**NOLC1, Nucleolar and coiled-body phosphoprotein 1, Homo sapiens (entries 1 to 290 of 1162)**

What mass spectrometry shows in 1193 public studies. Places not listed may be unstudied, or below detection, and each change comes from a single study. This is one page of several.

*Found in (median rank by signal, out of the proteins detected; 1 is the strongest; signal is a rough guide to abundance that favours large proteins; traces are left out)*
  ovarian clear cell carcinoma cells: no. 65 of 6100 (1 study)
  U1 cells (Homo sapiens with Human immunodeficiency virus 1): no. 75 of 6400 (1 study)
  SNU-C5 cells (Homo sapiens with Escherichia coli): no. 120 of 9100 (1 study)
  NALM-6 cells: no. 120 of 8100 (1 study)
  SNU-C5 cells: no. 120 of 8000 (1 study)
  MCF7 and T47D cells: no. 120 of 7400 (1 study)
  imBMEP-A cells: no. 88 of 3500 (1 study)
  293T cells (Homo sapiens with Severe acute respiratory syndrome coronavirus 2): no. 130 of 7600 (1 study)
  Flp-In T-REx 293 cells: no. 140 of 8300 (1 study)
  KM12L4a cells: no. 120 of 5600 (1 study)
  MCF7-TR cells: no. 59 of 1300 (1 study)
  embryoid bodies: no. 140 of 7200 (1 study)
  1BR3-hTERT cells: no. 150 of 7400 (1 study)
  T2 cells: no. 120 of 4700 (1 study)
  Huh7 cells (Homo sapiens with MERS coronavirus): no. 150 of 6900 (1 study)
  HaCaT cells (Homo sapiens with Human alphaherpesvirus 1): no. 140 of 5800 (1 study)
  LNCaP AI cells: no. 150 of 6700 (1 study)
  pericytes (Homo sapiens with Severe acute respiratory syndrome coronavirus 2): no. 160 of 6500 (1 study)
  OCI cells: no. 100 of 2900 (1 study)
  GP2d cells: no. 160 of 6200 (1 study)
  pericytes (Homo sapiens with Human immunodeficiency virus 1 with Severe acute respiratory syndrome coronavirus 2): no. 160 of 6500 (1 study)
  gastric cancer cell lines: no. 190 of 7500 (1 study)
  osteosarcoma cells: no. 190 of 7100 (1 study)
  tumor: no. 180 of 6200 (1 study)
  SK-MEL-147 cells: no. 210 of 8000 (1 study)
  MDA-MB-231-LM2 cells: no. 180 of 5600 (1 study)
  JeKo-1 cells: no. 180 of 5500 (1 study)
  NBL-S cells: no. 160 of 3900 (1 study)
  KCNR cells: no. 240 of 8700 (1 study)
  Mast97 cells: no. 260 of 8700 (1 study)
  Huh7 xenograft tumor (Homo sapiens with Mus musculus): no. 180 of 4400 (1 study)
  PSN1 cells: no. 260 of 8900 (1 study)
  embryonic stem cells: no. 240 of 7100 (6 studies, 48 to 1700)
  HEK293 Flp-In cells: no. 270 of 8400 (1 study)
  U937 cells: no. 220 of 5400 (6 studies, 55 to 380)
  HEK293T cells (Homo sapiens with Severe acute respiratory syndrome coronavirus 2): no. 220 of 5200 (1 study)
  RMG-1 cells: no. 150 of 2500 (1 study)
  SNU-423 cells: no. 250 of 6600 (1 study)
  Flp-In 293 cells: no. 260 of 7700 (1 study)
  MAST109 cells: no. 280 of 8700 (1 study)
  BLM cells: no. 270 of 7700 (1 study)
  iPSC-derived neural cells: no. 290 of 8300 (1 study)
  SEM cells: no. 280 of 8100 (1 study)
  urothelial cells: no. 280 of 7500 (1 study)
  cancer cell lines: no. 260 of 6900 (2 studies, 210 to 320)
  KMS-34 cells: no. 220 of 4700 (1 study)
  HEL92.1.7 cells: no. 240 of 5800 (1 study)
  urothelial cells (Homo sapiens with BK polyomavirus): no. 280 of 7500 (1 study)
  SF188 cells: no. 170 of 2800 (1 study)
  hematopoietic stem cells: no. 200 of 3500 (1 study)
  MEL202 R625G-DEG cells: no. 310 of 7900 (1 study)
  Hep3B2.1-7 cells: no. 280 of 6600 (1 study)
  testis: no. 270 of 5700 (1 study)
  ME-1 cells: no. 270 of 5800 (1 study)
  giant cell tumor of bone cells: no. 300 of 7000 (1 study)
  NCI-H929 cells: no. 330 of 8500 (1 study)
  H1792 cells: no. 200 of 2900 (1 study)
  MDA-MB-435 cells: no. 160 of 2000 (1 study)
  JJN-3 cells: no. 340 of 8400 (1 study)
  PLB-985 cells: no. 280 of 5900 (1 study)
  Huh7 cells (Homo sapiens with SARS coronavirus): no. 300 of 6500 (1 study)
  fibroblasts (Homo sapiens with Human betaherpesvirus 5): no. 310 of 6900 (1 study)
  T-ALL cells: no. 260 of 4800 (2 studies, 190 to 330)
  H1975 cells: no. 210 of 3000 (1 study)
  NLF cells: no. 240 of 3600 (1 study)
  PEO1 cells: no. 320 of 6300 (1 study)
  AMO-1 cells: no. 260 of 3900 (2 studies, 120 to 390)
  LP-1 cells: no. 370 of 8100 (1 study)
  Huh7 cells (Homo sapiens with Severe acute respiratory syndrome coronavirus 2): no. 320 of 5900 (2 studies, 160 to 470)
  breast cell lines: no. 200 of 2300 (1 study)
  KBM-7 cells: no. 370 of 7500 (1 study)
  SKM-1 cells: no. 330 of 6000 (1 study)
  renal proximal tubular epithelial cells (Homo sapiens with BK polyomavirus): no. 380 of 7500 (1 study)
  HD-MB03 cells: no. 290 of 4300 (2 studies, 260 to 310)
  renal proximal tubular epithelial cells: no. 380 of 7500 (1 study)
  cultured breast cell line: no. 360 of 6900 (1 study)
  MM6 cells: no. 340 of 5900 (1 study)
  RC-K8 cells: no. 390 of 7800 (1 study)
  293T cells: no. 330 of 5400 (2 studies, 130 to 530)
  OPM-2 cells: no. 410 of 8100 (1 study)
  RS4;11 cells: no. 350 of 5800 (1 study)
  iPSC-derived neuronal cells: no. 400 of 7600 (1 study)
  OV231 cells: no. 390 of 7200 (1 study)
  A549 cells (Homo sapiens with Human adenovirus C serotype 5): no. 350 of 5600 (1 study)
  SET-2 cells: no. 360 of 5900 (1 study)
  KM12SM cells: no. 380 of 6700 (1 study)
  SeAx cells: no. 280 of 3500 (1 study)
  LM2 cells: no. 410 of 7400 (1 study)
  low-grade serous ovarian carcinoma cell lines: no. 360 of 5500 (1 study)
  iPSC-derived cardioids: no. 330 of 4600 (1 study)
  SW480 and SW620 cells: no. 300 of 3700 (1 study)
  OCI-AML2 cells: no. 360 of 5200 (2 studies, 270 to 460)
  SIG-M5 cells: no. 390 of 5800 (1 study)
  UT-7 cells: no. 390 of 5900 (1 study)
  SQ20B cells: no. 290 of 3200 (1 study)
  MOLT-4 cells: no. 390 of 5600 (2 studies, 230 to 550)
  HEL cells: no. 390 of 5500 (1 study)
  EOL-1 cells: no. 400 of 5900 (1 study)
  Panc 10.05 cells: no. 400 of 5500 (1 study)
  Caco-2 cells: no. 390 of 5200 (5 studies, 230 to 2100)
  trophectoderm-like cells: no. 500 of 8600 (1 study)
  pancreatic cancer cells: no. 420 of 6300 (3 studies, 230 to 500)
  H9 embryonic stem cells: no. 360 of 4600 (1 study)
  NCI-H1975 cells: no. 400 of 5500 (2 studies, 230 to 570)
  HFFF2 cells (Homo sapiens with Human betaherpesvirus 5): no. 460 of 6800 (1 study)
  SD-1 cells: no. 420 of 5700 (1 study)
  CHME3 cells: no. 340 of 3800 (1 study)
  HAP1 cells: no. 470 of 7100 (11 studies, middle half 330 to 610)
  Panc-1 cells: no. 410 of 5300 (9 studies, middle half 400 to 770)
  A549-ACE2 cells (Homo sapiens with Severe acute respiratory syndrome coronavirus 2): no. 420 of 5700 (3 studies, 160 to 710)
  Mono-Mac-6 cells: no. 430 of 6000 (1 study)
  colon cancer cells: no. 440 of 6100 (1 study)
  A549-ACE2 cells: no. 430 of 5700 (3 studies, 150 to 710)
  VM-Cub-1 cells: no. 280 of 2400 (1 study)
  pericytes: no. 460 of 6500 (1 study)
  CD34+ hematopoietic stem/progenitor cells: no. 480 of 7000 (1 study)
  pluripotent stem cells: no. 430 of 5600 (1 study)
  SK-N-BE(2) cells (Homo sapiens with Human alphaherpesvirus 3): no. 440 of 5600 (1 study)
  HMy2.C1R cells: no. 520 of 7700 (1 study)
  HCT116 cells: no. 430 of 5100 (34 studies, middle half 320 to 650)
  LUHMES cells: no. 410 of 4700 (2 studies, 410 to 420)
  SK-N-SH cells (Homo sapiens with Severe acute respiratory syndrome coronavirus 2): no. 410 of 4600 (1 study)
  TEX cells: no. 500 of 6800 (1 study)
  KG-1 cells: no. 470 of 6000 (1 study)
  Caco-2 cells (Homo sapiens with Severe acute respiratory syndrome coronavirus 2): no. 430 of 5100 (4 studies, 300 to 770)
  SW480 cells: no. 490 of 6500 (9 studies, middle half 330 to 720)
  kidney tubular epithelial cells: no. 600 of 9200 (1 study)
  bone marrow mesenchymal stem cells: no. 520 of 7100 (1 study)
  451Lu cells: no. 390 of 4000 (1 study)
  NCI-H660 cells: no. 610 of 9500 (1 study)
  BE(2)-C cells: no. 470 of 5400 (2 studies, 380 to 550)
  SH-SY5Y cells: no. 530 of 7100 (16 studies, middle half 420 to 700)
  PL-21 cells: no. 490 of 5700 (1 study)
  Ewing sarcoma xenograft tumors (Homo sapiens with Mus musculus): no. 480 of 5600 (1 study)
  LNCaP-abl cells: no. 280 of 1900 (1 study)
  BeWo b30 cells: no. 410 of 4000 (1 study)
  JSQ-3 cells: no. 370 of 3300 (1 study)
  KM12C cells: no. 550 of 6800 (1 study)
  HSC-6 cells: no. 380 of 3200 (1 study)
  HEK293 cells: no. 520 of 5900 (49 studies, middle half 340 to 760)
  OMM2.3 cells: no. 380 of 3300 (1 study)
  CuFi-5 cells: no. 410 of 3700 (1 study)
  VL-17A cells: no. 520 of 6100 (1 study)
  RH36 cells: no. 440 of 4300 (1 study)
  iPSC-derived retinal pigment epithelium: no. 590 of 7600 (1 study)
  bone marrow plasma cells: no. 480 of 4900 (2 studies)
  SW1463 cells: no. 630 of 8600 (1 study)
  UM-UC-3 cells: no. 440 of 4100 (2 studies, 360 to 520)
  SiHa cells (Homo sapiens with Human papillomavirus type 16): no. 440 of 3900 (1 study)
  A2780 cells: no. 550 of 6100 (4 studies, 280 to 910)
  SK-N-BE(2) cells: no. 580 of 6600 (2 studies, 360 to 790)
  A549 cells: no. 560 of 6200 (30 studies, middle half 330 to 1100)
  KM12 cells: no. 530 of 5500 (2 studies, 75 to 980)
  AC16 cells (Homo sapiens with Severe acute respiratory syndrome coronavirus 2): no. 480 of 4400 (1 study)
  RD cells: no. 630 of 7700 (2 studies, 300 to 960)
  22Rv1 cells: no. 510 of 5000 (8 studies, middle half 430 to 1100)
  MD55A3 cells: no. 640 of 7700 (1 study)
  OE33 cells: no. 500 of 4600 (2 studies, 300 to 710)
  neuroblastoma cells: no. 390 of 2700 (2 studies, 360 to 420)
  SK-MEL-28 cells: no. 630 of 7000 (2 studies, 280 to 970)
  lymphoma cell lines: no. 720 of 9100 (1 study)
  NB1 cells: no. 690 of 8300 (2 studies, 370 to 1000)
  SK-MEL-2 cells: no. 610 of 6600 (1 study)
  Jurkat cells: no. 570 of 5600 (19 studies, middle half 340 to 850)
  K562 cells: no. 590 of 5900 (23 studies, middle half 480 to 810)
  AML cells: no. 580 of 5800 (4 studies, 420 to 760)
  A673 cells: no. 590 of 5900 (2 studies, 240 to 940)
  Expi293F cells: no. 450 of 3400 (1 study)
  DLD-1 cells: no. 480 of 3800 (9 studies, middle half 350 to 540)
  astrocytes (Homo sapiens with Severe acute respiratory syndrome coronavirus 2): no. 580 of 5600 (1 study)
  prostate cancer cells: no. 650 of 7100 (3 studies, 190 to 660)
  N/TERT-1 keratinocytes: no. 650 of 6900 (1 study)
  SW1990 cells: no. 660 of 7000 (1 study)
  mammary xenograft tumor (Homo sapiens with Mus musculus): no. 710 of 8100 (1 study)
  HK-2 cells (Homo sapiens with Severe acute respiratory syndrome coronavirus 2): no. 520 of 4300 (1 study)
  MelJuSo cells: no. 560 of 5000 (2 studies, 430 to 690)
  cultured cancer cells: no. 720 of 8300 (1 study)
  SW620 cells: no. 560 of 5000 (6 studies, 190 to 670)
  SCaBER cells: no. 580 of 5400 (1 study)
  induced pluripotent stem cells: no. 660 of 7000 (20 studies, middle half 460 to 870)
  HCT-15 cells: no. 610 of 5900 (2 studies, 190 to 1000)
  HT-29 cells: no. 680 of 7100 (6 studies, 86 to 1100)
  NCI-H1568 cells: no. 680 of 7200 (1 study)
  KG-1a cells: no. 620 of 6000 (1 study)
  HEK293T cells: no. 590 of 5300 (45 studies, middle half 280 to 850)
  astrocytes (Homo sapiens with Human immunodeficiency virus 1 with Severe acute respiratory syndrome coronavirus 2): no. 610 of 5600 (1 study)
  OCI-AML5 cells: no. 640 of 5900 (1 study)
  BT-549 cells: no. 640 of 5900 (4 studies, 340 to 1000)
  ChiPS4 cells: no. 520 of 3900 (1 study)
  KYSE-270 cells: no. 760 of 8300 (1 study)
  RKO cells: no. 610 of 5200 (9 studies, middle half 430 to 720)
  A431/CCKBR cells: no. 500 of 3500 (1 study)
  NT2 cells: no. 660 of 6100 (2 studies, 590 to 730)
  A549 cells (Homo sapiens with Influenza A virus): no. 720 of 7100 (4 studies, 130 to 1600)
  iPSC-derived astrocytes (Homo sapiens with JC polyomavirus): no. 750 of 7600 (1 study)
  LS180 cells: no. 900 of 11000 (1 study)
  NCI-H292 cells: no. 670 of 6000 (1 study)
  H460 cells: no. 600 of 4800 (2 studies, 120 to 1100)
  EBC-1 cells: no. 620 of 5000 (2 studies, 390 to 850)
  MIA PaCa-2 cells: no. 620 of 5000 (12 studies, middle half 530 to 790)
  MV4-11 cells: no. 700 of 6300 (6 studies, 400 to 1600)
  SUM159PT cells: no. 660 of 5600 (5 studies, 410 to 1400)
  epithelial cells: no. 480 of 2900 (1 study)
  Huh7 cells: no. 740 of 6900 (13 studies, middle half 360 to 1000)
  Merkel cell carcinoma xenograft tumor (Homo sapiens with Mus musculus): no. 940 of 11000 (1 study)
  hESC-derived organoids: no. 770 of 7200 (1 study)
  SCC-25 cells: no. 520 of 3300 (1 study)
  A375 cells: no. 690 of 5800 (15 studies, middle half 400 to 810)
  H1944 cells: no. 470 of 2700 (1 study)
  GSC456 glioblastoma stem cells: no. 770 of 7000 (1 study)
  T-REx-293 cells: no. 770 of 7100 (2 studies, 360 to 1200)
  OV81.2 cells: no. 780 of 7200 (1 study)
  1411H cells: no. 420 of 2100 (1 study)
  IMR-32 cells: no. 520 of 3200 (1 study)
  colon organoids: no. 650 of 4800 (2 studies, 630 to 660)
  OCI-AML3 cells: no. 620 of 4300 (3 studies, 430 to 780)
  pancreatic neuroendocrine neoplasm: no. 780 of 7000 (1 study)
  peripheral blood AML blasts: no. 700 of 5500 (1 study)
  WM-266-4 cells: no. 470 of 2500 (1 study)
  Ramos cells: no. 630 of 4500 (5 studies, 500 to 1500)
  Kasumi-1 cells: no. 630 of 4500 (3 studies, 370 to 940)
  HL-60 cells: no. 690 of 5300 (5 studies, 410 to 3200)
  diffuse intrinsic pontine glioma cells: no. 490 of 2600 (1 study)
  pleura: no. 710 of 5500 (1 study)
  fibroblasts (Homo sapiens with human cytomegalovirus): no. 780 of 6600 (1 study)
  RD cells (Homo sapiens with Enterovirus A71): no. 490 of 2600 (1 study)
  stem cell-derived islets: no. 660 of 4700 (1 study)
  CD4+ T cells: no. 700 of 5200 (4 studies, 220 to 1400)
  HaCaT cells: no. 610 of 3900 (7 studies, 140 to 1400)
  colorectal cancer organoids: no. 770 of 6200 (3 studies, 240 to 1300)
  fibroblasts (Homo sapiens with Murine respirovirus): no. 830 of 7300 (1 study)
  ML-2 cells: no. 740 of 5800 (1 study)
  A549-ACE2 cells (Homo sapiens with Severe acute respiratory syndrome-related coronavirus): no. 740 of 5700 (1 study)
  143B cells: no. 660 of 4500 (1 study)
  NCI-H23 cells: no. 730 of 5400 (2 studies, 490 to 970)
  A549 cells (Homo sapiens with Severe acute respiratory syndrome coronavirus 2): no. 630 of 4100 (4 studies, 570 to 1300)
  nasal epithelium ALI culture (Homo sapiens with Severe acute respiratory syndrome coronavirus 2): no. 650 of 4300 (1 study)
  Ishikawa cells: no. 730 of 5400 (2 studies, 300 to 1200)
  1321N1 cells: no. 1000 of 11000 (1 study)
  MDA-MB-436 cells: no. 400 of 1600 (1 study)
  RPMI-8226 cells: no. 790 of 6200 (2 studies, 440 to 1100)
  C1R cells: no. 480 of 2200 (1 study)
  MEG-01 cells: no. 870 of 7300 (2 studies, 650 to 1100)
  OCI-Ly1 cells: no. 910 of 7900 (1 study)
  HLE-B3 cells: no. 700 of 4600 (1 study)
  THP-1 cells: no. 700 of 4600 (18 studies, middle half 580 to 1100)
  TIG-3 cells: no. 840 of 6700 (1 study)
  NT2-D1 cells: no. 710 of 4800 (1 study)
  acute myeloid leukemia cells: no. 680 of 4300 (1 study)
  A431 cells: no. 810 of 6200 (4 studies, 240 to 1800)
  nasal epithelium ALI culture: no. 680 of 4300 (1 study)
  HPNE cells: no. 730 of 4900 (1 study)
  mobilized peripheral blood CD34+ cells: no. 960 of 8300 (1 study)
  mammary epithelial and breast cancer cell lines: no. 690 of 4300 (1 study)
  Calu-3 cells: no. 910 of 7400 (2 studies, 240 to 1600)
  A549-hACE2 cells (Homo sapiens with Severe acute respiratory syndrome coronavirus 2): no. 870 of 6700 (1 study)
  QH cells: no. 630 of 3500 (1 study)
  CD8+ CAR-T cells: no. 850 of 6400 (1 study)
  BxPC-3 cells: no. 620 of 3300 (3 studies, 620 to 810)
  neural progenitor cells: no. 860 of 6500 (4 studies, 400 to 1400)
  AML blasts: no. 810 of 5800 (2 studies, 610 to 1000)
  SW48 cells: no. 630 of 3400 (1 study)
  MM.1S cells: no. 830 of 5600 (8 studies, middle half 630 to 1100)
  MOLM-13 cells: no. 770 of 4800 (4 studies, 330 to 1700)
  H1688 cells: no. 520 of 2200 (1 study)
  THP-1 cells (Homo sapiens with Semliki Forest virus): no. 790 of 4900 (1 study)
  MDA-MB-231 cells: no. 730 of 4100 (40 studies, middle half 390 to 1000)
  LS1034 cells: no. 1000 of 7900 (1 study)
  K029A cells: no. 940 of 6600 (1 study)
  mesenchymal stem cells: no. 910 of 6300 (3 studies, 780 to 2300)
  Calu-3 cells (Homo sapiens with Severe acute respiratory syndrome coronavirus 2): no. 990 of 7400 (4 studies, 430 to 1700)
  NCI-H2030 cells: no. 870 of 5600 (2 studies, 830 to 910)
  intrahepatic cholangiocarcinoma cell lines: no. 600 of 2700 (1 study)
  fibroblasts: no. 980 of 7000 (4 studies, 650 to 3000)
  stem cell-derived cerebral organoids: no. 870 of 5600 (1 study)
  foreskin fibroblasts: no. 1000 of 7200 (1 study)
  HFFF2 cells: no. 960 of 6700 (1 study)
  VCaP cells: no. 930 of 6300 (2 studies, 260 to 1600)
  A549-hACE2 cells: no. 960 of 6700 (1 study)
  C-28/I2 cells: no. 740 of 3800 (1 study)
  H226 cells: no. 670 of 3100 (1 study)
  dermal microvascular endothelial cells: no. 980 of 6700 (2 studies, 820 to 1100)
  iPS cells: no. 700 of 3400 (5 studies, 560 to 1000)
  H1299 cells: no. 1000 of 7300 (3 studies, 630 to 3900)
  CD34+ bone marrow cells: no. 770 of 4100 (1 study)
  DAOY cells: no. 930 of 5900 (2 studies, 410 to 1400)
  cholangiocytes: no. 1000 of 7500 (1 study)
  iPSC-derived endothelial cells: no. 1000 of 6700 (1 study)
  HPB-ALL cells: no. 690 of 3200 (1 study)
  OVCAR-8 cells: no. 950 of 6000 (3 studies, 450 to 1100)